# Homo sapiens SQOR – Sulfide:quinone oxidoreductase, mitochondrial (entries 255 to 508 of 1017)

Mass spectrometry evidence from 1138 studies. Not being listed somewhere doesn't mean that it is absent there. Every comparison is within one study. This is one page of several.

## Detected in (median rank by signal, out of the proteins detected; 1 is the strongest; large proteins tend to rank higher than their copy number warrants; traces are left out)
  NCI-H1568 cells: #780 of 7200 (1 study)
  mesenchymal stem cells: #640 of 4800 (4 studies, 250 to 1600)
  A549 cells (Homo sapiens with Human adenovirus C serotype 5): #690 of 5600 (1 study)
  epidermis of skin equivalent: #560 of 3700 (1 study)
  HGEK-16 gingival keratinocytes (Homo sapiens with Aggregatibacter actinomycetemcomitans): #530 of 3300 (1 study)
  pelvis: #690 of 5400 (1 study)
  pancreatic cancer cell lines: #550 of 3500 (1 study)
  hepatocytes: #560 of 3500 (7 studies, 380 to 1100)
  B cells: #500 of 2900 (3 studies, 430 to 1100)
  alveolar type 2 epithelial cells: #480 of 2600 (1 study)
  intestinal epithelial cell monolayers: #700 of 5500 (1 study)
  HGEK-16 gingival keratinocytes (Homo sapiens with Aggregatibacter aphrophilus with Aggregatibacter actinomycetemcomitans): #550 of 3300 (1 study)
  jejunal enterocytes: #760 of 6200 (1 study)
  THP-1 cells: #640 of 4400 (17 studies, middle half 390 to 720)
  T24 cells: #770 of 6400 (2 studies, 640 to 900)
  carotid atherosclerotic plaque: #530 of 3000 (2 studies, 380 to 690)
  HGEK-16 gingival keratinocytes: #540 of 3100 (1 study)
  WI-38 cells: #490 of 2500 (1 study)
  LS174T cells: #670 of 4700 (2 studies, 630 to 720)
  N/TERT keratinocytes: #670 of 4700 (1 study)
  naive B cells: #420 of 1800 (1 study)
  brown adipocytes: #550 of 3100 (1 study)
  lymphoblastoid cells: #590 of 3600 (2 studies, 580 to 610)
  SK-MEL-28 cells: #830 of 7000 (2 studies, 640 to 1000)
  bone marrow stromal cells: #530 of 2800 (2 studies, 370 to 680)
  articular chondrocytes: #630 of 4000 (2 studies, 430 to 820)
  ACHN cells: #580 of 3400 (1 study)
  mesangial cells: #830 of 6800 (1 study)
  PLB-985 cells: #780 of 5900 (1 study)
  metastatic tumor: #460 of 2100 (1 study)
  OCI-AML5 cells: #780 of 5900 (1 study)
  SCC61 cells: #590 of 3300 (1 study)
  endometrium: #640 of 4000 (1 study)
  blood outgrowth endothelial cells: #940 of 8300 (1 study)
  exocrine pancreas: #780 of 5800 (2 studies, 570 to 1000)
  CD34+ hematopoietic stem/progenitor cells: #860 of 7000 (1 study)
  HFFF-TERT fibroblasts (Homo sapiens with Human betaherpesvirus 5): #870 of 7000 (2 studies, 660 to 1100)
  kidney: #580 of 3100 (8 studies, middle half 520 to 630)
  HCC827 cells: #700 of 4500 (2 studies, 120 to 1300)
  craniopharyngioma: #630 of 3600 (1 study)
  BT12 cells: #510 of 2400 (1 study)
  MRC-5 cells (Homo sapiens with Simian adenovirus Y25 with Severe acute respiratory syndrome coronavirus 2): #820 of 5900 (1 study)
  UM-UC-3 cells: #690 of 4100 (2 studies, 330 to 1000)
  OCI cells: #580 of 2900 (1 study)
  colon submucosa/wall: #600 of 3000 (1 study)
  vertebral bone marrow: #300 of 760 (1 study)
  subcutaneous adipose tissue: #680 of 3900 (3 studies, 560 to 980)
  liver sinusoidal endothelial cells: #900 of 6800 (1 study)
  fibroblasts (Homo sapiens with Murine respirovirus): #940 of 7300 (1 study)
  HFFF2 cells (Homo sapiens with Human betaherpesvirus 5): #900 of 6800 (1 study)
  anus: #560 of 2600 (1 study)
  LNCaP AI cells: #900 of 6700 (1 study)
  oral squamous cell carcinoma tissue: #450 of 1700 (1 study)
  mitral valve: #600 of 3000 (1 study)
  glomeruli: #440 of 1600 (3 studies, 290 to 540)
  olfactory neuroepithelial cells: #600 of 2900 (1 study)
  MV4-11 cells: #890 of 6300 (6 studies, 720 to 1400)
  KM12SM cells: #910 of 6700 (1 study)
  meibomian gland carcinoma cells: #690 of 3800 (1 study)
  MKN cells: #530 of 2200 (1 study)
  A549 cells (Homo sapiens with Influenza B virus): #830 of 5300 (1 study)
  Huh1 cells: #870 of 5900 (2 studies, 630 to 1100)
  brain microvascular endothelial cells: #790 of 4900 (5 studies, 740 to 1500)
  RERF-LC-KJ cells: #650 of 3300 (1 study)
  HFF-1 cells: #780 of 4700 (4 studies, 630 to 1100)
  bone marrow: #710 of 3800 (2 studies, 680 to 740)
  liver endothelial cells: #1000 of 8400 (1 study)
  C3A cells: #670 of 3400 (1 study)
  aortic endothelial cells: #900 of 6100 (2 studies, 570 to 1200)
  T47D cells: #750 of 4300 (8 studies, middle half 560 to 960)
  dermis: #550 of 2300 (3 studies, 540 to 930)
  NCI-H929 cells: #1100 of 8500 (1 study)
  EBC-1 cells: #820 of 5000 (2 studies, 730 to 920)
  HL-60 cells: #860 of 5400 (5 studies, 620 to 2800)
  gingival crevicular fluid (Homo sapiens with microbial community): #580 of 2500 (1 study)
  HFFF-TERT fibroblasts (Homo sapiens with human cytomegalovirus): #890 of 5800 (1 study)
  lung endothelial cells: #1100 of 8500 (1 study)
  Mono-Mac-6 cells: #920 of 6000 (1 study)
  vertebra: #900 of 5700 (1 study)
  MOLM-13 cells: #910 of 5800 (3 studies, 840 to 1400)
  SNU-C5 cells (Homo sapiens with Escherichia coli): #1100 of 9100 (1 study)
  GAMG cells: #1000 of 7000 (2 studies, 710 to 1300)
  melanoma: #940 of 6100 (2 studies, 720 to 1200)
  cultured cancer cells: #1100 of 8300 (1 study)
  ovarian carcinoma: #800 of 4400 (1 study)
  pericytes: #970 of 6500 (1 study)
  HFFF-TERT fibroblasts: #1000 of 6900 (2 studies, 900 to 1100)
  HFFF-TERT fibroblasts (Homo sapiens with Vaccinia virus): #1000 of 6900 (2 studies, 940 to 1100)
  cardiac endothelial cells: #1100 of 8400 (1 study)
  SCC13 cells: #800 of 4400 (1 study)
  platelets: #700 of 3300 (6 studies, 580 to 1000)
  tonsil: #730 of 3600 (2 studies, 500 to 950)
  HPAC cells: #600 of 2400 (1 study)
  esophageal epithelium: #610 of 2500 (1 study)
  bone marrow reticulocytes: #510 of 1700 (1 study)
  air-liquid interface bronchial epithelial cultures (Homo sapiens with Rhinovirus C): #530 of 1900 (1 study)
  NB4 cells: #860 of 4900 (2 studies, 420 to 1300)
  bone marrow mesenchymal stem cells: #780 of 4000 (3 studies, 610 to 780)
  nasal mucosa: #770 of 4000 (1 study)
  OV81.2 cells: #1000 of 7200 (1 study)
  kidney endothelial cells: #1100 of 8500 (1 study)
  SNU-C5 cells: #1100 of 8000 (1 study)
  cardiac fibroblasts: #700 of 3200 (2 studies, 640 to 760)
  KMS-34 cells: #850 of 4700 (1 study)
  thyroid: #550 of 1900 (3 studies, 280 to 560)
  PL45 cells: #630 of 2500 (1 study)
  MM6 cells: #980 of 5900 (1 study)
  OV231 cells: #1100 of 7200 (1 study)
  SK-OV-3 cells: #840 of 4400 (4 studies, 350 to 1800)
  retinal pigment epithelium: #1100 of 7100 (1 study)
  KM12 cells: #950 of 5500 (2 studies, 380 to 1500)
  pancreatic tumor stroma: #560 of 1900 (1 study)
  aortic valve: #790 of 3800 (1 study)
  breast: #660 of 2600 (5 studies, 440 to 1000)
  pancreatic neuroendocrine neoplasm: #1100 of 7000 (1 study)
  lymph node: #580 of 2000 (1 study)
  decidua: #560 of 1900 (1 study)
  ovarian tumor: #1100 of 7300 (3 studies, 700 to 1400)
  Caco-2 cells (Homo sapiens with Severe acute respiratory syndrome coronavirus 2): #930 of 5100 (4 studies, 420 to 1700)
  cancer cell lines: #1100 of 6600 (1 study)
  synovial membrane: #1100 of 7000 (1 study)
  JSQ-3 cells: #740 of 3300 (1 study)
  umbilical vein endothelial cells: #960 of 5400 (5 studies, 840 to 1700)
  peripheral blood leukocytes: #830 of 4100 (1 study)
  NCI-H23 cells: #970 of 5400 (2 studies, 720 to 1200)
  HCA2 fibroblasts: #590 of 2000 (1 study)
  podocytes: #690 of 2700 (2 studies, 500 to 880)
  HSC-6 cells: #760 of 3200 (1 study)
  alveoli: #500 of 1400 (1 study)
  SeAx cells: #800 of 3500 (1 study)
  Burkitt lymphoma tumor: #940 of 4900 (1 study)
  iPSC-derived neural stem cells (Homo sapiens with Zika virus): #530 of 1500 (1 study)
  small airway: #700 of 2600 (1 study)
  hCMEC/D3 cells: #1000 of 5500 (2 studies, 600 to 1400)
  right atrium: #990 of 5200 (2 studies, 800 to 1200)
  NUGC cells: #660 of 2200 (1 study)
  pericytes (Homo sapiens with Human immunodeficiency virus 1 with Severe acute respiratory syndrome coronavirus 2): #1100 of 6500 (1 study)
  pancreatic stellate cells: #900 of 4200 (1 study)
  iPSC-derived neural stem cells: #540 of 1500 (1 study)
  skin: #790 of 3200 (12 studies, middle half 510 to 900)
  jejunal enteroids: #1200 of 6700 (1 study)
  ovarian clear cell carcinoma cells: #1100 of 6100 (1 study)
  SQ20B cells: #800 of 3200 (1 study)
  PC-3 cells: #1100 of 6400 (9 studies, middle half 720 to 1300)
  tumor: #1100 of 6200 (1 study)
  LX-2 cells: #1200 of 7300 (2 studies)
  HFF cells infected with parasites (Toxoplasma gondii with Homo sapiens): #910 of 4000 (1 study)
  BJ-5ta cells: #1200 of 6400 (1 study)
  pericytes (Homo sapiens with Severe acute respiratory syndrome coronavirus 2): #1200 of 6500 (1 study)
  dermal fibroblasts: #1100 of 5300 (10 studies, middle half 600 to 1200)
  infrarenal aorta: #710 of 2300 (1 study)
  SW620 cells: #1200 of 6500 (5 studies, 1100 to 2500)
  SUIT-2.028 cells: #620 of 1700 (1 study)
  pancreatic cancer cells: #1200 of 7000 (2 studies, 880 to 1600)
  HT-29 cells: #1300 of 7100 (6 studies, 230 to 3300)
  HLE-B3 cells: #1000 of 4600 (1 study)
  thrombus: #620 of 1800 (2 studies, 480 to 760)
  intervertebral disc: #560 of 1400 (1 study)
  jejunal mucosa: #1200 of 6400 (1 study)
  exocrine pancreas parenchyma: #750 of 2500 (1 study)
  left atrium: #1100 of 5300 (1 study)
  SD-1 cells: #1200 of 5700 (1 study)
  skin fibroblasts: #1000 of 4300 (8 studies, middle half 790 to 1400)
  olfactory mucosa: #890 of 3300 (1 study)
  pancreatic islets: #1100 of 4700 (3 studies, 800 to 1600)
  Hs 578T cells: #1200 of 5800 (1 study)
  cytotrophoblast progenitor cells: #830 of 2900 (1 study)
  LNCaP cells: #1100 of 5000 (8 studies, middle half 590 to 1500)
  saliva (microbial community with Homo sapiens): #520 of 1100 (1 study)
  Caki-1 cells: #730 of 2200 (3 studies, 400 to 2300)
  U251 cells: #1100 of 5400 (3 studies, 1100 to 1500)
  SKOV3-IP1 cells: #1200 of 6300 (1 study)
  SW1463 cells: #1400 of 8600 (1 study)
  hTERT RPE-1 cells: #1300 of 7100 (3 studies, 860 to 1700)
  skin-derived mast cells: #1000 of 4100 (1 study)
  Ewing sarcoma cells: #1300 of 7300 (1 study)
  skin mast cells: #860 of 2900 (1 study)
  HepAD38 cells: #1100 of 4400 (1 study)
  HPNE cells: #1100 of 4900 (1 study)
  BEAS-2B cells: #800 of 2500 (3 studies, 500 to 1500)
  LP-1 cells: #1500 of 8100 (1 study)
  urinary bladder: #900 of 3100 (2 studies, 810 to 980)
  left ventricle: #1200 of 5000 (5 studies, 1100 to 1900)
  iPSC-derived cardioids: #1100 of 4600 (1 study)
  adrenal medulla: #800 of 2400 (1 study)
  A549-ACE2 cells (Homo sapiens with Severe acute respiratory syndrome-related coronavirus): #1200 of 5700 (1 study)
  trigeminal ganglion: #790 of 2300 (1 study)
  mature scar: #620 of 1400 (1 study)
  A549-ACE2 cells (Homo sapiens with Severe acute respiratory syndrome coronavirus 2): #1300 of 5700 (3 studies, 620 to 3000)
  prostate: #840 of 2500 (3 studies, 700 to 840)
  heart left ventricle: #1100 of 4300 (4 studies, 1100 to 1200)
  blood platelets: #730 of 1900 (3 studies, 560 to 1000)
  Capan-2 cells: #1000 of 3700 (2 studies, 790 to 1200)
  sural nerve: #510 of 920 (1 study)
  stratum corneum: #1000 of 3500 (1 study)
  adipose tissue mast cells: #920 of 3000 (1 study)
  dental pulp stem cells: #1100 of 4400 (1 study)
  KM12C cells: #1400 of 6800 (1 study)
  HSMM-C3 cells: #1100 of 4100 (1 study)
  786-O cells: #690 of 1600 (1 study)
  fibroblastic foci: #880 of 2700 (1 study)
  umbilical cord blood: #800 of 2200 (1 study)
  CD34+ bone marrow cells: #1100 of 4100 (1 study)
  tear fluid: #960 of 3100 (3 studies, 500 to 1700)
  1BR3-hTERT cells: #1500 of 7400 (1 study)
  SW48 cells: #1000 of 3400 (1 study)
  MDA-MB-231-LM2 cells: #1300 of 5600 (1 study)
  kidney organoids: #1100 of 4200 (1 study)
  gastric tumor tissue immune cells: #710 of 1600 (1 study)
  A431 cells: #1400 of 6200 (4 studies, 620 to 3000)
  SW480 and SW620 cells: #1100 of 3700 (1 study)
  PNT1A cells: #1300 of 5300 (1 study)
  MDA-MB-231 cells: #1200 of 4700 (33 studies, middle half 680 to 1500)
  ocular surface: #710 of 1600 (1 study)
  coronary artery endothelial cells: #990 of 3100 (3 studies, 530 to 1900)
  breast cell lines: #860 of 2300 (1 study)
  MCF7 and T47D cells: #1500 of 7400 (1 study)
  AGS cells: #1300 of 5300 (3 studies, 960 to 1700)
  EOL-1 cells: #1400 of 5900 (1 study)
  HMC3 cells: #1600 of 8100 (2 studies, 1600 to 1700)
  PSN1 cells: #1700 of 8900 (1 study)
  saliva: #630 of 1200 (1 study)
  Huh7 cells: #1500 of 6900 (9 studies, middle half 1000 to 2600)
  brain endothelial cells: #1700 of 8500 (1 study)
  skull bone marrow: #1200 of 4300 (1 study)
  HaCaT cells: #930 of 2500 (9 studies, middle half 560 to 950)
  RCC4 cells: #1500 of 6300 (1 study)
  fibroblasts: #1400 of 5700 (6 studies, 460 to 1900)
  anterior lens capsule: #1400 of 5500 (1 study)
  skull: #1200 of 4200 (2 studies, 960 to 1500)
  muscle-tendon tissue: #1000 of 3000 (1 study)
  meninges: #1000 of 2800 (2 studies, 660 to 1300)
  HFFF2 cells: #1600 of 6700 (1 study)
  H1688 cells: #890 of 2200 (1 study)
  HepG2 cells: #1500 of 6000 (20 studies, middle half 1100 to 1800)
  aortic smooth muscle cells: #1400 of 5300 (1 study)
  cartilage chondrocytes: #1100 of 3100 (1 study)
  OVCAR-3 cells: #1800 of 8700 (2 studies, 1200 to 2400)
  UMRC-2 cells: #940 of 2400 (1 study)
  visceral adipose tissue: #940 of 2400 (2 studies, 830 to 1000)
  cardiac microtissue: #1100 of 3300 (1 study)
  VL-17A cells: #1500 of 6100 (1 study)
  OCI-AML3 cells: #1300 of 4300 (3 studies, 1200 to 1400)
  HK-2 cells: #1300 of 4600 (2 studies, 450 to 2200)
  A549-ACE2 cells: #1500 of 5700 (3 studies, 680 to 3200)
  small intestine epithelium: #590 of 890 (1 study)
  soleus muscle: #1400 of 4700 (2 studies, 1200 to 1500)
  GSC456 glioblastoma stem cells: #1700 of 7000 (1 study)
  BT-474 cells: #1500 of 5800 (4 studies, 370 to 2500)
  IMR-90 cells: #1700 of 7500 (1 study)
  HFF-1 cells (Homo sapiens with Monkeypox virus): #1100 of 3000 (1 study)
  hepatocyte-like cells: #1200 of 3300 (1 study)
  ES-2 cells: #1400 of 4800 (1 study)
  right atrial appendage: #1300 of 3900 (1 study)